Homo sapiens WD repeat and FYVE domain-containing protein 1 (WDFY1) (entries 1 to 240 of 721)

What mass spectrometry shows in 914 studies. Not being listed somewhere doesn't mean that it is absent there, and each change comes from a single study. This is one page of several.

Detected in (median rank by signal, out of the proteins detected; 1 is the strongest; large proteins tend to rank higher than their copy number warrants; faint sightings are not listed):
K029A cells	#100 of 6600 (1 study)
germinal vesicle oocytes	#160 of 6000 (1 study)
2-cell embryo	#170 of 6100 (1 study)
oocytes	#170 of 1900 (1 study)
UPMM3 cells	#590 of 3200 (1 study)
iPSC-derived midbrain progenitor cells	#860 of 6700 (1 study)
blastocyst	#830 of 5800 (1 study)
retinal pigment epithelium	#940 of 7100 (1 study)
iPSC-derived retinal pigment epithelium	#1000 of 7600 (1 study)
THP-1 cells (Homo sapiens with Semliki Forest virus)	#860 of 4900 (1 study)
lentoid bodies	#1200 of 8700 (1 study)
iris	#680 of 2800 (1 study)
SK-MEL-28 cells	#1100 of 7000 (2 studies)
skin mast cells	#700 of 2900 (1 study)
LX-2 cells	#1100 of 7300 (2 studies, 1000 to 1300)
adipose tissue mast cells	#740 of 3000 (1 study)
Ewing sarcoma cells	#1200 of 7300 (1 study)
OVCAR-3 cells	#1200 of 7300 (3 studies, 990 to 3800)
OV231 cells	#1200 of 7200 (1 study)
UPMM2 cells	#800 of 3000 (1 study)
RCC4 cells	#1200 of 6300 (1 study)
451Lu cells	#930 of 4000 (1 study)
myospheres	#740 of 2500 (1 study)
hepatic stellate cells	#1200 of 6400 (1 study)
OMM2.5 cells	#880 of 3400 (1 study)
osteoblasts	#1300 of 7100 (1 study)
induced hepatocytes	#1200 of 5900 (1 study)
bone marrow stromal stem cells	#990 of 3700 (1 study)
Mono-Mac-6 cells	#1300 of 6000 (1 study)
pancreatic stellate cells	#1100 of 4200 (1 study)
SNU-C5 cells (Homo sapiens with Escherichia coli)	#1600 of 9100 (1 study)
UPMD2 cells	#960 of 3200 (1 study)
MUTZ-3 cells	#1100 of 4200 (1 study)
WM239A cells	#1500 of 7200 (1 study)
Caco-2 cells	#1200 of 4900 (6 studies, 590 to 2300)
IMR-90 cells	#1500 of 7500 (1 study)
N/TERT-1 keratinocytes	#1500 of 6900 (1 study)
low-grade serous ovarian cancer cells	#1000 of 3400 (1 study)
meibomian gland carcinoma cells	#1100 of 3800 (1 study)
skin-derived mast cells	#1100 of 4100 (1 study)
monocyte-derived macrophages	#1300 of 5000 (6 studies, 1200 to 2500)
aortic valve	#1100 of 3800 (1 study)
Merkel cell carcinoma xenograft tumor (Homo sapiens with Mus musculus)	#1900 of 11000 (1 study)
endothelial cells	#1200 of 4300 (1 study)
SNU-C5 cells	#1600 of 8000 (1 study)
iPSC-derived astrocytes (Homo sapiens with JC polyomavirus)	#1600 of 7600 (1 study)
lung microvascular endothelial cells	#1300 of 4600 (1 study)
bladder cancer cell lines	#1300 of 4900 (1 study)
OCI-AML3 cells	#1200 of 4300 (3 studies, 1200 to 2800)
circulating osteoprogenitor cells	#1000 of 2900 (1 study)
THP-1 cells	#1400 of 5100 (15 studies, middle half 1200 to 2000)
midbrain organoids	#1500 of 6300 (1 study)
microglia	#1600 of 7200 (1 study)
intervertebral disc (Homo sapiens with Mycobacterium tuberculosis)	#730 of 1400 (1 study)
mesangial cells	#1600 of 6800 (1 study)
HFE145 cells	#960 of 2400 (1 study)
thoracic aorta	#1600 of 6800 (1 study)
melanoma tumor	#1100 of 2700 (1 study)
B cells	#1400 of 4900 (2 studies)
dental pulp stem cells	#1300 of 4400 (1 study)
liver metastasis	#1700 of 7000 (1 study)
synovial membrane	#1700 of 7000 (1 study)
craniopharyngioma	#1200 of 3600 (1 study)
platelets	#1200 of 3500 (4 studies, 570 to 1300)
MM6 cells	#1600 of 5900 (1 study)
A673 cells	#1600 of 5900 (2 studies, 1300 to 1900)
gingival fibroblasts (Homo sapiens with Human alphaherpesvirus 1)	#1500 of 5200 (1 study)
dermal fibroblasts	#1600 of 5700 (9 studies, middle half 1500 to 1900)
MNT-1 cells	#1600 of 5800 (2 studies, 870 to 2300)
valve interstitial cells	#1800 of 7600 (1 study)
AML cells	#1600 of 5800 (4 studies, 950 to 2500)
MRC-5 cells (Homo sapiens with Simian adenovirus Y25 with Severe acute respiratory syndrome coronavirus 2)	#1600 of 5900 (1 study)
ML-2 cells	#1600 of 5800 (1 study)
SW1990 cells	#1800 of 7000 (1 study)
pancreatic tumor	#1600 of 5100 (4 studies, 1100 to 1700)
OMM2.3 cells	#1300 of 3300 (1 study)
neutrophils	#1200 of 3100 (4 studies, 740 to 1300)
U-87 MG cells	#1900 of 7400 (3 studies, 1700 to 2100)
patient-derived glioblastoma cells	#1400 of 4100 (1 study)
OECM-1 cells	#1800 of 6700 (1 study)
blood	#1300 of 3400 (1 study)
hTERT RPE-1 cells	#1900 of 7100 (3 studies, 1200 to 2200)
SCC13 cells	#1500 of 4400 (1 study)
MRC-5 cells	#1600 of 4700 (2 studies, 1400 to 1700)
ECRF24 cells	#1300 of 3300 (1 study)
liver sinusoidal endothelial cells	#1900 of 6800 (1 study)
iPSC-derived neural cells	#2100 of 8300 (1 study)
1BR3-hTERT cells	#2000 of 7400 (1 study)
GAMG cells	#1900 of 7000 (2 studies, 1300 to 2500)
intestinal organoid monolayers (Homo sapiens with microbial community)	#1800 of 6300 (1 study)
blood neutrophils	#1400 of 3500 (10 studies, middle half 1200 to 1500)
mature monocyte-derived dendritic cells	#1400 of 3800 (1 study)
1411H cells	#1000 of 2100 (1 study)
telencephalic organoids	#1800 of 5900 (1 study)
enteroids	#1800 of 6300 (1 study)
OV81.2 cells	#2000 of 7200 (1 study)
HCCLM3 cells	#1800 of 5800 (1 study)
oral squamous cell carcinoma	#1600 of 4600 (1 study)
mature monocyte-derived dendritic cells (Homo sapiens with human herpesvirus 1)	#1500 of 3800 (1 study)
AC16 cells	#1900 of 6500 (2 studies, 1600 to 2200)
kidney tubular epithelial cells	#2300 of 9200 (1 study)
Huh7 cells (Homo sapiens with Severe acute respiratory syndrome coronavirus 2)	#1800 of 5900 (2 studies, 1800 to 1900)
ARPE-19 cells	#1900 of 6600 (2 studies, 1500 to 2400)
Purkinje cells	#1400 of 3400 (1 study)
blood platelets	#1100 of 1900 (3 studies, 910 to 1900)
HBLAK cells	#1200 of 2400 (1 study)
JeKo-1 cells	#1800 of 5500 (1 study)
MelJuSo cells	#2000 of 6700 (1 study)
ovarian clear cell carcinoma cells	#1900 of 6100 (1 study)
PL-21 cells	#1900 of 5700 (1 study)
AMO-1 cells	#1800 of 5300 (1 study)
iPSC-derived neuronal cells	#2100 of 7600 (1 study)
coronary artery endothelial cells	#1500 of 3900 (4 studies, 1200 to 2100)
adipose-derived stem cells	#1400 of 3100 (1 study)
intervertebral disc	#920 of 1400 (1 study)
293T cells (Homo sapiens with Severe acute respiratory syndrome coronavirus 2)	#2200 of 7600 (1 study)
monocyte-derived mature dendritic cells	#1500 of 3900 (1 study)
BEAS-2B cells	#1800 of 5200 (2 studies, 1700 to 1900)
iPSC-derived midbrain dopaminergic neurons	#2000 of 6800 (2 studies, 1900 to 2200)
H9 embryonic stem cells	#1700 of 4600 (1 study)
low-density neutrophils	#1400 of 3200 (1 study)
ovarian tumor	#2100 of 7300 (3 studies, 1800 to 2900)
CD34+ hematopoietic stem/progenitor cells	#2100 of 7000 (1 study)
1321N1 cells	#2600 of 11000 (1 study)
293T cells	#2200 of 7600 (1 study)
ACHN cells	#1500 of 3400 (1 study)
synovial fibroblasts	#1900 of 6000 (1 study)
KGN cells	#1600 of 4100 (3 studies, 1200 to 1600)
macrophages	#1500 of 3600 (2 studies, 1400 to 1600)
aortic endothelial cells	#2000 of 6100 (2 studies, 1100 to 2900)
PEO1 cells	#2000 of 6300 (1 study)
HFF-1 cells (Homo sapiens with Human betaherpesvirus 5)	#1800 of 5100 (1 study)
mature monocyte-derived dendritic cells (Homo sapiens with human herpesvirus 2)	#1600 of 3800 (1 study)
786-O cells	#1200 of 2200 (1 study)
HMEC-1 cells	#1500 of 3300 (1 study)
umbilical vein endothelial cells	#1900 of 5600 (4 studies, 1600 to 2700)
SK-MEL-2 cells	#2100 of 6600 (1 study)
HUVEC	#2000 of 6300 (6 studies, 1100 to 2700)
PC-3 and PC-3M cells	#1300 of 2600 (1 study)
bone marrow leukemic blasts	#1200 of 2200 (1 study)
induced pluripotent stem cells	#2200 of 7300 (17 studies, middle half 1800 to 2500)
melanoma	#2200 of 7300 (3 studies, 1000 to 2600)
MV4-11 cells	#2000 of 6300 (6 studies, 1500 to 2800)
brain microvascular endothelial cells	#1800 of 4900 (5 studies, 1600 to 2300)
bone marrow mesenchymal stem cells	#1700 of 4400 (2 studies, 870 to 2600)
OCI-AML2 cells	#1900 of 5200 (2 studies, 1800 to 2000)
SK-MEL-147 cells	#2300 of 8000 (1 study)
monocyte-derived mature dendritic cells (Homo sapiens with Human alphaherpesvirus 1)	#1600 of 3900 (1 study)
D283 Med cells	#2500 of 9600 (1 study)
Hs 578T cells	#2000 of 5800 (1 study)
LPS141 cells	#2100 of 6600 (1 study)
cancer-associated fibroblasts	#2100 of 6700 (2 studies, 1400 to 2800)
ERα-CALUX cells	#1800 of 4700 (1 study)
LS180 cells	#2700 of 11000 (1 study)
pheochromocytoma cells	#1600 of 3600 (1 study)
NCI-H1650 cells	#1500 of 3300 (1 study)
3D bone model	#1500 of 3300 (1 study)
foreskin fibroblasts	#1900 of 5100 (2 studies, 1700 to 2000)
HPAC cells	#2100 of 6100 (1 study)
neurons	#2000 of 5800 (1 study)
Tig120 fibroblasts	#1600 of 3500 (1 study)
coronary artery smooth muscle cells	#1600 of 3600 (2 studies, 1300 to 1900)
mesenchymal stem cells	#1900 of 5100 (4 studies, 1300 to 2200)
cerebellum	#1600 of 3800 (3 studies, 1300 to 2000)
leukemic stem/progenitor cells	#2400 of 7800 (1 study)
organotypic epidermis	#2200 of 6700 (1 study)
RPE1 cells	#1700 of 3800 (4 studies, 1500 to 2300)
SU.86.86 cells	#2400 of 7900 (1 study)
proximal tubular epithelial cells	#2100 of 6400 (1 study)
A-498 cells	#2000 of 5300 (2 studies, 1600 to 2300)
Caco-2 cells (Homo sapiens with Severe acute respiratory syndrome coronavirus 2)	#1900 of 5100 (4 studies, 1400 to 2900)
HFFF-TERT fibroblasts (Homo sapiens with human cytomegalovirus)	#2100 of 5800 (1 study)
double-positive cells	#2100 of 5800 (1 study)
monocyte-derived mature dendritic cells (Homo sapiens with Human alphaherpesvirus 2)	#1700 of 3900 (1 study)
QBI-293 cells	#2300 of 7000 (1 study)
limbal epithelial stem cells	#1700 of 4100 (1 study)
skin fibroblasts	#1700 of 4100 (9 studies, middle half 1200 to 2100)
olfactory bulb	#1500 of 3000 (2 studies)
HK-2 cells (Homo sapiens with Severe acute respiratory syndrome coronavirus 2)	#1800 of 4300 (1 study)
cytotrophoblast progenitor cells	#1500 of 2900 (1 study)
differentiated neurons	#1600 of 3200 (1 study)
monocytes (Homo sapiens with Zika virus)	#1500 of 2800 (1 study)
Caki-1 cells	#1600 of 3400 (1 study)
Panc 10.05 cells	#2000 of 5500 (1 study)
AML blasts	#2000 of 5000 (1 study)
kidney organoids	#1700 of 3800 (2 studies, 1200 to 2200)
monocytes	#1600 of 3400 (2 studies, 1400 to 1800)
prefrontal cortex	#2600 of 8500 (1 study)
neuroepithelial stem cells	#1600 of 3200 (1 study)
teratoma	#1600 of 3400 (1 study)
lung	#2100 of 5800 (5 studies, 1600 to 3100)
bone marrow mesenchymal progenitor cells	#1600 of 3500 (1 study)
keratinocytes	#1800 of 4200 (5 studies, 1200 to 2200)
CD8+ T cell clones	#1500 of 2800 (1 study)
hippocampal graft (Homo sapiens with Mus musculus)	#2500 of 7600 (1 study)
glomerulus	#1500 of 2900 (2 studies, 1300 to 1800)
SIG-M5 cells	#2200 of 5800 (1 study)
placenta	#1300 of 2100 (2 studies, 910 to 1600)
N/TERT keratinocytes	#1900 of 4700 (1 study)
neural progenitor cells	#2400 of 7300 (3 studies, 2200 to 2700)
pleura	#2100 of 5500 (1 study)
embryonic stem cells	#2400 of 7200 (5 studies, 1600 to 2500)
LGG275 astrocytoma cells	#2100 of 5300 (1 study)
peripheral blood AML blasts	#2100 of 5500 (1 study)
SKOV3-IP1 cells	#2200 of 6300 (1 study)
intermediate monocytes	#1800 of 4100 (1 study)
temporal cortex	#2000 of 4800 (2 studies, 1400 to 2500)
neural stem cells	#2600 of 8400 (2 studies, 1900 to 3300)
iPSC-derived cortical neurons	#2100 of 5500 (2 studies, 1700 to 2500)
peripheral blood leukemia cells	#2100 of 5600 (3 studies, 1800 to 2100)
iPSC-derived cardiomyocyte differentiation culture	#1900 of 4400 (1 study)
skeletal muscle myotubes	#1700 of 3400 (2 studies, 1000 to 2300)
endothelial colony forming cells	#2600 of 8300 (1 study)
LS1034 cells	#2500 of 7900 (1 study)
chronic lymphocytic leukemia cells	#1800 of 3800 (3 studies, 1600 to 1800)
HUVEC-CS cells	#2200 of 5900 (1 study)
pancreatic duct-like organoids	#2100 of 5200 (2 studies, 2000 to 2200)
HepG2 cells	#2300 of 6200 (19 studies, middle half 2000 to 2600)
lung adenocarcinoma cells	#2400 of 7100 (2 studies, 2300 to 2600)
AC16 cells (Homo sapiens with Severe acute respiratory syndrome coronavirus 2)	#1900 of 4400 (1 study)
cardiac endothelial cells	#2700 of 8400 (1 study)
TIG-3 cells	#2400 of 6700 (1 study)
white matter	#2100 of 5200 (2 studies, 1900 to 2400)
THP-1 macrophages	#2100 of 4900 (7 studies, 1100 to 2500)
TEX cells	#2400 of 6800 (1 study)
spleen	#1700 of 3200 (1 study)
NUGC-4 cells	#1400 of 2300 (1 study)
glioblastoma cells	#2400 of 6800 (4 studies, 1500 to 3000)
HBEC3-KT cells	#2000 of 4600 (1 study)
osteosarcoma cells	#2500 of 7100 (1 study)
CD4+ T cells	#2600 of 7700 (2 studies)
Caki-2 cells	#1700 of 3300 (1 study)
colon mucosa	#1900 of 4200 (3 studies, 1800 to 2100)
fibroblasts (Homo sapiens with Murine respirovirus)	#2500 of 7300 (1 study)
sputum	#1300 of 1800 (1 study)
SK-OV-3 cells	#2100 of 4900 (2 studies, 1400 to 2800)
U937 cells	#2200 of 5400 (6 studies, 1900 to 4100)
placenta barrier model	#2500 of 7000 (1 study)
differentiated neural progenitor cells	#2300 of 5900 (1 study)
HPNE cells	#2100 of 4900 (1 study)